LOC111771128 (TRIO and F-actin binding protein) in Equus caballus

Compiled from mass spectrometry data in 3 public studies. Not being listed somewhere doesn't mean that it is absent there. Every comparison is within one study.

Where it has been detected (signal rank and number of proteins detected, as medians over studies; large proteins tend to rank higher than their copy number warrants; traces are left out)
myofibroblasts | #880 of 3200 (1 study)
right atrium | #1900 of 3000 (1 study)
left ventricle | #1800 of 2700 (1 study)
left atrium | #2000 of 3100 (1 study)
superficial digital flexor tendon | #2900 of 4600 (1 study)